**Mesocricetus auratus Adenylate kinase 4 mitochondrial (Ak4)**

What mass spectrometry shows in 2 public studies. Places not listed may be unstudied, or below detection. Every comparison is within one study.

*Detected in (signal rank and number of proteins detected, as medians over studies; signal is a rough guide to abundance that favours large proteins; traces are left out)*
* inferior colliculus	#1100 of 5000 (1 study)
* BHK-21 cells	#3900 of 7000 (1 study)

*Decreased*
* 4 °C cold exposure vs 37 °C, in hamster BHK-21 fibroblast cells: 1.7-fold (n=4)